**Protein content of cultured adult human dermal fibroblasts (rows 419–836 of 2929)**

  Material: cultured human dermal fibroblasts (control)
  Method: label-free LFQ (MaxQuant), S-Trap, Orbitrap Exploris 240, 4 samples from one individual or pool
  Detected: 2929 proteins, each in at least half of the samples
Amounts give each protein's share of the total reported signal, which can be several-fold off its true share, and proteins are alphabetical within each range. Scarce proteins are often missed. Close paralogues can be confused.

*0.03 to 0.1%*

| gene name | protein name |
| --- | --- |
| ACAT1 | Acetyl-CoA acetyltransferase, mitochondrial |
| ACLY | ATP-citrate synthase |
| ACO2 | Aconitate hydratase, mitochondrial |
| ADH5 | Alcohol dehydrogenase class-3 |
| ALDH18A1 | Delta-1-pyrroline-5-carboxylate synthase |
| AP2B1 | AP-2 complex subunit beta |
| AP2M1 | AP-2 complex subunit mu |
| ARF6 | ADP-ribosylation factor 6 |
| ARHGDIA | Rho GDP-dissociation inhibitor 1 |
| ARL1 | ADP-ribosylation factor-like protein 1 |
| ARPC1B | Actin-related protein 2/3 complex subunit 1B |
| ATP1B3 | Sodium/potassium-transporting ATPase subunit beta-3 |
| ATP5MF | ATP synthase F(0) complex subunit f, mitochondrial |
| ATP6V1A | V-type proton ATPase catalytic subunit A |
| CACYBP | Calcyclin-binding protein |
| CCT3 | T-complex protein 1 subunit gamma |
| CCT4 | T-complex protein 1 subunit delta |
| CCT6A | T-complex protein 1 subunit zeta |
| CCT7 | T-complex protein 1 subunit eta |
| CCT8 | T-complex protein 1 subunit theta |
| CD47 | Leukocyte surface antigen CD47 |
| CDC42 | Cell division control protein 42 homolog |
| CDIPT | CDP-diacylglycerol--inositol 3-phosphatidyltransferase |
| CEMIP | Cell migration-inducing and hyaluronan-binding protein |
| COL3A1 | Collagen alpha-1(III) chain |
| COL5A1 | Collagen alpha-1(V) chain |
| COL6A3 | Collagen alpha-3(VI) chain |
| CSRP1 | Cysteine and glycine-rich protein 1 |
| CTNNA1 | Catenin alpha-1 |
| CYB5A | Cytochrome b5 |
| DAD1 | Dolichyl-diphosphooligosaccharide--protein glycosyltransferase subunit DAD1 |
| DBN1 | Drebrin |
| DDX17 | Probable ATP-dependent RNA helicase DDX17 |
| DLD | Dihydrolipoyl dehydrogenase, mitochondrial |
| DSTN | Destrin |
| ECHS1 | Enoyl-CoA hydratase, mitochondrial |
| ETFA | Electron transfer flavoprotein subunit alpha, mitochondrial |
| FAM98B | Protein FAM98B |
| FH | Fumarate hydratase, mitochondrial |
| FHL2 | Four and a half LIM domains protein 2 |
| FLNB | Filamin-B |
| FSTL1 | Follistatin-related protein 1 |
| G3BP1 | Ras GTPase-activating protein-binding protein 1 |
| GAA | Lysosomal alpha-glucosidase |
| GBE1 | 1,4-alpha-glucan-branching enzyme |
| GOLGB1 | Golgin subfamily B member 1 |
| GORASP2 | Golgi reassembly-stacking protein 2 |
| GPI | Glucose-6-phosphate isomerase |
| GSTK1 | Glutathione S-transferase kappa 1 |
| H3C15/H3-4/H3-3A/… | Histone H3.2 |
| H4C1 | Histone H4 |
| HACD3 | Very-long-chain (3R)-3-hydroxyacyl-CoA dehydratase 3 |
| HIBADH | 3-hydroxyisobutyrate dehydrogenase, mitochondrial |
| HNRNPA3 | Heterogeneous nuclear ribonucleoprotein A3 |
| HNRNPL | Heterogeneous nuclear ribonucleoprotein L |
| HSPB7 | Heat shock protein beta-7 |
| IDH2 | Isocitrate dehydrogenase [NADP], mitochondrial |
| ISLR | Immunoglobulin superfamily containing leucine-rich repeat protein |
| KDELR2 | ER lumen protein-retaining receptor 2 |
| KHSRP | Far upstream element-binding protein 2 |
| KRT14 | Keratin, type I cytoskeletal 14 |
| KRT19 | Keratin, type I cytoskeletal 19 |
| KRT7 | Keratin, type II cytoskeletal 7 |
| KTN1 | Kinectin |
| LAMTOR1 | Ragulator complex protein LAMTOR1 |
| LAMTOR3 | Ragulator complex protein LAMTOR3 |
| LAP3 | Cytosol aminopeptidase |
| LASP1 | LIM and SH3 domain protein 1 |
| LMO7 | LIM domain only protein 7 |
| LOX | Protein-lysine 6-oxidase |
| LRRC15 | Leucine-rich repeat-containing protein 15 |
| MANF | Mesencephalic astrocyte-derived neurotrophic factor |
| MAP1B | Microtubule-associated protein 1B |
| MAP1LC3B/MAP1LC3B2 | Microtubule-associated protein 1 light chain 3 beta |
| MBOAT7 | Membrane-bound acylglycerophosphatidylinositol O-acyltransferase MBOAT7 |
| MESD | LRP chaperone MESD |
| MLEC | Malectin |
| MOGS | Mannosyl-oligosaccharide glucosidase |
| MRC2 | C-type mannose receptor 2 |
| MT-ATP6 | ATP synthase F(0) complex subunit a |
| NIPSNAP3A | Protein NipSnap homolog 3A |
| NME3 | Nucleoside diphosphate kinase 3 |
| NPTN | Neuroplastin |
| NUCB1 | Nucleobindin-1 |
| OAT | Ornithine aminotransferase, mitochondrial |
| OSBPL11 | Oxysterol-binding protein-related protein 11 |
| PABPC1 | Polyadenylate-binding protein 1 |
| PARK7 | Parkinson disease protein 7 |
| PCBP1 | Poly(rC)-binding protein 1 |
| PCBP2 | Poly(rC)-binding protein 2 |
| PDIA5 | Protein disulfide-isomerase A5 |
| PLOD2 | Procollagen-lysine,2-oxoglutarate 5-dioxygenase 2 |
| PLOD3 | Multifunctional procollagen lysine hydroxylase and glycosyltransferase LH3 |
| PODXL | Podocalyxin |
| POFUT1 | GDP-fucose protein O-fucosyltransferase 1 |
| PPP2R1A | Serine/threonine-protein phosphatase 2A 65 kDa regulatory subunit A alpha isoform |
| PRCP | Lysosomal Pro-X carboxypeptidase |
| PRDX2 | Peroxiredoxin-2 |
| PRDX5 | Peroxiredoxin-5, mitochondrial |
| PRKDC | DNA-dependent protein kinase catalytic subunit |
| PSMA4 | Proteasome subunit alpha type-4 |
| PSMA5 | Proteasome subunit alpha type-5 |
| PSMA7 | Proteasome subunit alpha type-7 |
| PSMB1 | Proteasome subunit beta type-1 |
| PSMB4 | Proteasome subunit beta type-4 |
| PSMD13 | 26S proteasome non-ATPase regulatory subunit 13 |
| PSMD2 | 26S proteasome non-ATPase regulatory subunit 2 |
| PTBP1 | Polypyrimidine tract-binding protein 1 |
| RAB3B | Ras-related protein Rab-3B |
| RAD50 | DNA repair protein RAD50 |
| RCN2 | Reticulocalbin-2 |
| RECK | Reversion-inducing cysteine-rich protein with Kazal motifs |
| RER1 | Protein RER1 |
| RPL36 | Large ribosomal subunit protein eL36 |
| RPL37A | Large ribosomal subunit protein eL43 |
| RPS10 | Small ribosomal subunit protein eS10 |
| RPS19 | Small ribosomal subunit protein eS19 |
| RPS23 | Small ribosomal subunit protein uS12 |
| RPS27L | Ribosomal protein eS27-like |
| RRAS2 | Ras-related protein R-Ras2 |
| RTCB | RNA-splicing ligase RtcB homolog |
| S100A4 | Protein S100-A4 |
| S100A6 | Protein S100-A6 |
| SCAMP1 | Secretory carrier-associated membrane protein 1 |
| SDF4 | 45 kDa calcium-binding protein |
| SEPTIN9 | Septin-9 |
| SLC1A5 | Neutral amino acid transporter B(0) |
| SLC3A2 | Amino acid transporter heavy chain SLC3A2 |
| SNRPD1 | Small nuclear ribonucleoprotein Sm D1 |
| SOD2 | Superoxide dismutase [Mn], mitochondrial |
| SPCS1 | Signal peptidase complex subunit 1 |
| SRPRB | Signal recognition particle receptor subunit beta |
| STX8 | Syntaxin-8 |
| SYNCRIP | Heterogeneous nuclear ribonucleoprotein Q |
| SYPL1 | Synaptophysin-like protein 1 |
| TECR | Very-long-chain enoyl-CoA reductase |
| TM9SF3 | Transmembrane 9 superfamily member 3 |
| TMEM119 | Transmembrane protein 119 |
| TMEM33 | Transmembrane protein 33 |
| TMX3 | Protein disulfide-isomerase TMX3 |
| TRIM28 | Transcription intermediary factor 1-beta |
| TRIP11 | Thyroid receptor-interacting protein 11 |
| TTN | Titin |
| TUBB3 | Tubulin beta-3 chain |
| VAPA | Vesicle-associated membrane protein-associated protein A |
| VASN | Vasorin |
| XRCC5 | X-ray repair cross-complementing protein 5 |
| XRCC6 | X-ray repair cross-complementing protein 6 |
| YBX1 | Y-box-binding protein 1 |
| YWHAB | 14-3-3 protein beta/alpha |
| YWHAQ | 14-3-3 protein theta |

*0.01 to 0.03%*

| symbol | protein name |
| --- | --- |
| ABCC1 | Multidrug resistance-associated protein 1 |
| ACAA1 | 3-ketoacyl-CoA thiolase, peroxisomal |
| ACAA2 | 3-ketoacyl-CoA thiolase, mitochondrial |
| ACP2 | Lysosomal acid phosphatase |
| ACTR1A | Alpha-centractin |
| AGA | N(4)-(beta-N-acetylglucosaminyl)-L-asparaginase |
| AKR1C1 | Aldo-keto reductase family 1 member C1 |
| ALDH2 | Aldehyde dehydrogenase, mitochondrial |
| ALDH7A1 | Alpha-aminoadipic semialdehyde dehydrogenase |
| ANO10 | Anoctamin-10 |
| ANP32B | Acidic leucine-rich nuclear phosphoprotein 32 family member B |
| ANXA11 | Annexin A11 |
| AP2S1 | AP-2 complex subunit sigma |
| APOL2 | Apolipoprotein L2 |
| ARCN1 | Coatomer subunit delta |
| ARPC5 | Actin-related protein 2/3 complex subunit 5 |
| ARSA | Arylsulfatase A |
| ATAD3A/ATAD3C | ATPase family AAA domain-containing protein 3A |
| ATP2B1 | Plasma membrane calcium-transporting ATPase 1 |
| ATP5F1D | ATP synthase F(1) complex subunit delta, mitochondrial |
| ATP5PB | ATP synthase peripheral stalk subunit b, mitochondrial |
| ATP6AP1 | V-type proton ATPase subunit S1 |
| BST1 | ADP-ribosyl cyclase/cyclic ADP-ribose hydrolase 2 |
| CACNA2D1 | Voltage-dependent calcium channel subunit alpha-2/delta-1 |
| CAND1 | Cullin-associated NEDD8-dissociated protein 1 |
| CAPG | Macrophage-capping protein |
| CAPN2 | Calpain-2 catalytic subunit |
| CAPRIN1 | Caprin-1 |
| CAPZB | F-actin-capping protein subunit beta |
| CAV2 | Caveolin-2 |
| CBR1 | Carbonyl reductase [NADPH] 1 |
| CBX3 | Chromobox protein homolog 3 |
| CCDC47 | PAT complex subunit CCDC47 |
| CCN2 | CCN family member 2 |
| CCT5 | T-complex protein 1 subunit epsilon |
| CD109 | CD109 antigen |
| CD9 | CD9 antigen |
| CDC37 | Hsp90 co-chaperone Cdc37 |
| CDH2 | Cadherin-2 |
| CERS2 | Ceramide synthase 2 |
| CLDN11 | Claudin-11 |
| CNN2 | Calponin-2 |
| CNN3 | Calponin-3 |
| CNP | 2',3'-cyclic-nucleotide 3'-phosphodiesterase |
| CNPY2 | Protein canopy homolog 2 |
| COLGALT1 | Procollagen galactosyltransferase 1 |
| COPA | Coatomer subunit alpha |
| COPB1 | Coatomer subunit beta |
| COPB2 | Coatomer subunit beta' |
| COPG1 | Coatomer subunit gamma-1 |
| CORO1B | Coronin-1B |
| CRABP2 | Cellular retinoic acid-binding protein 2 |
| CTNNB1 | Catenin beta-1 |
| CTNND1 | Catenin delta-1 |
| CTTN | Src substrate cortactin |
| CYB5R1 | NADH-cytochrome b5 reductase 1 |
| CYBC1 | Cytochrome b-245 chaperone 1 |
| DCN | Decorin |
| DDX1 | ATP-dependent RNA helicase DDX1 |
| DECR1 | 2,4-dienoyl-CoA reductase [(3E)-enoyl-CoA-producing], mitochondrial |
| DERL1 | Derlin-1 |
| DHRS7 | Dehydrogenase/reductase SDR family member 7 |
| DHX9 | ATP-dependent RNA helicase A |
| DNAJB11 | DnaJ homolog subfamily B member 11 |
| DNAJC3 | DnaJ homolog subfamily C member 3 |
| DNAJC5 | DnaJ homolog subfamily C member 5 |
| DPM1 | Dolichol-phosphate mannosyltransferase subunit 1 |
| DPYSL3 | Dihydropyrimidinase-related protein 3 |
| DTYMK | Thymidylate kinase |
| DYNC1H1 | Cytoplasmic dynein 1 heavy chain 1 |
| EEA1 | Early endosome antigen 1 |
| EIF2S3/EIF2S3B | Eukaryotic translation initiation factor 2 subunit 3 |
| EIF3A | Eukaryotic translation initiation factor 3 subunit A |
| EIF3B | Eukaryotic translation initiation factor 3 subunit B |
| EIF3I | Eukaryotic translation initiation factor 3 subunit I |
| EIF3L | Eukaryotic translation initiation factor 3 subunit L |
| EIF4G1 | Eukaryotic translation initiation factor 4 gamma 1 |
| ELOC | Elongin-C |
| ELOVL1 | Very long chain fatty acid elongase 1 |
| ENG | Endoglin |
| EPB41L2 | Band 4.1-like protein 2 |
| EPB41L3 | Band 4.1-like protein 3 |
| EPS15L1 | Epidermal growth factor receptor substrate 15-like 1 |
| ERLIN1 | Erlin-1 |
| ETFB | Electron transfer flavoprotein subunit beta |
| ETHE1 | Persulfide dioxygenase ETHE1, mitochondrial |
| F3 | Tissue factor |
| FAF2 | FAS-associated factor 2 |
| FBLN1 | Fibulin-1 |
| FERMT2 | Fermitin family homolog 2 |
| FGF2 | Fibroblast growth factor 2 |
| FKBP7 | Peptidyl-prolyl cis-trans isomerase FKBP7 |
| FLOT2 | Flotillin-2 |
| FTH1 | Ferritin heavy chain |
| FUS | RNA-binding protein FUS |
| G6PD | Glucose-6-phosphate 1-dehydrogenase |
| GARS1 | Glycine--tRNA ligase |
| GATD3 | Glutamine amidotransferase-like class 1 domain-containing protein 3, mitochondrial |
| GFPT1 | Glutamine--fructose-6-phosphate aminotransferase [isomerizing] 1 |
| GJA1 | Gap junction alpha-1 protein |
| GNA11 | Guanine nucleotide-binding protein subunit alpha-11 |
| GPX7 | Glutathione peroxidase 7 |
| GREM1 | Gremlin-1 |
| GSN | Gelsolin |
| H6PD | GDH/6PGL endoplasmic bifunctional protein |
| HADH | Hydroxyacyl-coenzyme A dehydrogenase, mitochondrial |
| HEXA | Beta-hexosaminidase subunit alpha |
| HLA-C | HLA class I histocompatibility antigen, C alpha chain |
| HSD17B10 | 3-hydroxyacyl-CoA dehydrogenase type-2 |
| HSPA4 | Heat shock 70 kDa protein 4 |
| HUWE1 | E3 ubiquitin-protein ligase HUWE1 |
| IDE | Insulin-degrading enzyme |
| IFITM3/IFITM1/IFITM2 | Interferon-induced transmembrane protein 3 |
| IGFBP7 | Insulin-like growth factor-binding protein 7 |
| ILF2 | Interleukin enhancer-binding factor 2 |
| ILF3 | Interleukin enhancer-binding factor 3 |
| IMMT | MICOS complex subunit MIC60 |
| IPO5 | Importin-5 |
| ITGA11 | Integrin alpha-11 |
| ITGA2 | Integrin alpha-2 |
| ITGA3 | Integrin alpha-3 |
| ITGA5 | Integrin alpha-5 |
| ITGAV | Integrin alpha-V |
| KANK2 | KN motif and ankyrin repeat domain-containing protein 2 |
| KDELR3 | ER lumen protein-retaining receptor 3 |
| KHDRBS1 | KH domain-containing, RNA-binding, signal transduction-associated protein 1 |
| LAMTOR5 | Ragulator complex protein LAMTOR5 |
| LIPA | Lysosomal acid lipase/cholesteryl ester hydrolase |
| LMF2 | Lipase maturation factor 2 |
| LRPPRC | Leucine-rich PPR motif-containing protein, mitochondrial |
| MAP4 | Microtubule-associated protein 4 |
| MCM3 | DNA replication licensing factor MCM3 |
| MDH1 | Malate dehydrogenase, cytoplasmic |
| MMP14 | Matrix metalloproteinase-14 |
| MPDU1 | Mannose-P-dolichol utilization defect 1 protein |
| MRE11 | Double-strand break repair protein MRE11 |
| MT-CO1 | Cytochrome c oxidase subunit 1 |
| MTCH1 | Mitochondrial carrier homolog 1 |
| MTCH2 | Mitochondrial carrier homolog 2 |
| MTDH | Protein LYRIC |
| MVP | Major vault protein |
| MYL6 | Myosin light polypeptide 6 |
| NACA | Nascent polypeptide-associated complex subunit alpha, muscle-specific form |
| NAP1L4 | Nucleosome assembly protein 1-like 4 |
| NCLN | BOS complex subunit NCLN |
| NDUFA12 | NADH dehydrogenase [ubiquinone] 1 alpha subcomplex subunit 12 |
| NDUFAF2 | NADH dehydrogenase [ubiquinone] 1 alpha subcomplex assembly factor 2 |
| NDUFS1 | NADH-ubiquinone oxidoreductase 75 kDa subunit, mitochondrial |
| NIBAN2 | Protein Niban 2 |
| NME1 | Nucleoside diphosphate kinase A |
| NNMT | Nicotinamide N-methyltransferase |
| NNT | NAD(P) transhydrogenase, mitochondrial |
| NOMO3/NOMO2 | BOS complex subunit NOMO3 |
| NPC2 | NPC intracellular cholesterol transporter 2 |
| NRAS | GTPase NRas |
| NSF | Vesicle-fusing ATPase |
| OGDH | 2-oxoglutarate dehydrogenase complex component E1 |
| OXCT1 | Succinyl-CoA:3-ketoacid coenzyme A transferase 1, mitochondrial |
| PA2G4 | Proliferation-associated protein 2G4 |
| PACS1 | Phosphofurin acidic cluster sorting protein 1 |
| PALM2AKAP2 | PALM2-AKAP2 fusion protein |
| PCNA | Proliferating cell nuclear antigen |
| PDCD6 | Programmed cell death protein 6 |
| PDHB | Pyruvate dehydrogenase E1 component subunit beta, mitochondrial |
| PEBP1 | Phosphatidylethanolamine-binding protein 1 |
| PFKL | ATP-dependent 6-phosphofructokinase, liver type |
| PFKP | ATP-dependent 6-phosphofructokinase, platelet type |
| PICALM | Phosphatidylinositol-binding clathrin assembly protein |
| PITRM1 | Presequence protease, mitochondrial |
| PLBD2 | Putative phospholipase B-like 2 |
| PLD3 | 5'-3' exonuclease PLD3 |
| PLPP1 | Phospholipid phosphatase 1 |
| PLPP3 | Phospholipid phosphatase 3 |
| POGLUT3 | Protein O-glucosyltransferase 3 |
| PON2 | Serum paraoxonase/arylesterase 2 |
| POR | NADPH--cytochrome P450 reductase |
| PPP1CB | Serine/threonine-protein phosphatase PP1-beta catalytic subunit |
| PRKAR1A | cAMP-dependent protein kinase type I-alpha regulatory subunit |
| PSMA2 | Proteasome subunit alpha type-2 |
| PSMA3 | Proteasome subunit alpha type-3 |
| PSMB3 | Proteasome subunit beta type-3 |
| PSMB5 | Proteasome subunit beta type-5 |
| PSMB6 | Proteasome subunit beta type-6 |
| PSMC1 | 26S proteasome regulatory subunit 4 |
| PSMC3 | 26S proteasome regulatory subunit 6A |
| PSMC5 | 26S proteasome regulatory subunit 8 |
| PSMD1 | 26S proteasome non-ATPase regulatory subunit 1 |
| PSMD11 | 26S proteasome non-ATPase regulatory subunit 11 |
| PSMD4 | 26S proteasome non-ATPase regulatory subunit 4 |
| PSMD6 | 26S proteasome non-ATPase regulatory subunit 6 |
| PSMD7 | 26S proteasome non-ATPase regulatory subunit 7 |
| PTGS1 | Prostaglandin G/H synthase 1 |
| PTRH2 | Peptidyl-tRNA hydrolase 2, mitochondrial |
| PYCR1 | Pyrroline-5-carboxylate reductase 1, mitochondrial |
| QARS1 | Glutamine--tRNA ligase |
| RAB18 | Ras-related protein Rab-18 |
| RAB21 | Ras-related protein Rab-21 |
| RAB23 | Ras-related protein Rab-23 |
| RAP1A | Ras-related protein Rap-1A |
| RBBP4 | Histone-binding protein RBBP4 |
| RBM3 | RNA-binding protein 3 |
| RECQL | ATP-dependent DNA helicase Q1 |
| RPS21 | Small ribosomal subunit protein eS21 |
| SACM1L | Phosphatidylinositol-3-phosphatase SAC1 |
| SAR1A | Small COPII coat GTPase SAR1A |
| SCFD1 | Sec1 family domain-containing protein 1 |
| SDCBP | Syntenin-1 |
| SDF2L1 | Stromal cell-derived factor 2-like protein 1 |
| SDHA | Succinate dehydrogenase [ubiquinone] flavoprotein subunit, mitochondrial |
| SEC23A | Protein transport protein Sec23A |
| SEC31A | Protein transport protein Sec31A |
| SEC61G | Protein transport protein Sec61 subunit gamma |
| SEC62 | Translocation protein SEC62 |
| SEC63 | Translocation protein SEC63 homolog |
| SERPINB6 | Serpin B6 |
| SERPINE1 | Plasminogen activator inhibitor 1 |
| SGCD | Delta-sarcoglycan |
| SGSH | N-sulphoglucosamine sulphohydrolase |
| SHMT2 | Serine hydroxymethyltransferase, mitochondrial |
| SIGMAR1 | Sigma non-opioid intracellular receptor 1 |
| SLC16A1 | Monocarboxylate transporter 1 |
| SLC16A3 | Monocarboxylate transporter 4 |
| SLC17A5 | Sialin |
| SLC25A1 | Tricarboxylate transport protein, mitochondrial |
| SLC25A11 | Mitochondrial 2-oxoglutarate/malate carrier protein |
| SLC25A24 | Mitochondrial adenyl nucleotide antiporter SLC25A24 |
| SLC30A7 | Zinc transporter 7 |
| SLC35F6 | Solute carrier family 35 member F6 |
| SLC38A2 | Sodium-coupled neutral amino acid symporter 2 |
| SOD1 | Superoxide dismutase [Cu-Zn] |
| SQOR | Sulfide:quinone oxidoreductase, mitochondrial |
| SRPRA | Signal recognition particle receptor subunit alpha |
| SRSF2 | Serine/arginine-rich splicing factor 2 |
| SRSF3 | Serine/arginine-rich splicing factor 3 |
| SRSF6 | Serine/arginine-rich splicing factor 6 |
| SSB | Lupus La protein |
| ST13/ST13P5/ST13P4 | Hsc70-interacting protein |
| STAT1 | Signal transducer and activator of transcription 1-alpha/beta |
| STIP1 | Stress-induced-phosphoprotein 1 |
| STRAP | Serine-threonine kinase receptor-associated protein |
| STT3B | Dolichyl-diphosphooligosaccharide--protein glycosyltransferase subunit STT3B |
| STX12 | Syntaxin-12 |
| STX7 | Syntaxin-7 |
| SUCLG1 | Succinate--CoA ligase [ADP/GDP-forming] subunit alpha, mitochondrial |
| TCIRG1 | V-type proton ATPase 116 kDa subunit a 3 |
| TCP1 | T-complex protein 1 subunit alpha |
| TFG | Protein TFG |
| TFRC | Transferrin receptor protein 1 |
| TIMP3 | Metalloproteinase inhibitor 3 |
| TM9SF2 | Transmembrane 9 superfamily member 2 |
| TMEM165 | Putative divalent cation/proton antiporter TMEM165 |
| TMEM167A | Protein kish-A |
| TMEM214 | Transmembrane protein 214 |
| TMX1 | Thioredoxin-related transmembrane protein 1 |
| TRNT1 | CCA tRNA nucleotidyltransferase 1, mitochondrial |
| TSPAN3 | Tetraspanin-3 |
| TUBB2A/TUBB2B | Tubulin beta-2A chain |
| TXNDC12 | Thioredoxin domain-containing protein 12 |
| TXNRD1 | Thioredoxin reductase 1, cytoplasmic |
| UCHL1 | Ubiquitin carboxyl-terminal hydrolase isozyme L1 |
| UGP2 | UTP--glucose-1-phosphate uridylyltransferase |
| VPS29 | Vacuolar protein sorting-associated protein 29 |
| VPS35 | Vacuolar protein sorting-associated protein 35 |
| YIF1B | Protein YIF1B |
| YWHAG | 14-3-3 protein gamma |
| ZMPSTE24 | CAAX prenyl protease 1 homolog |
| ZYX | Zyxin |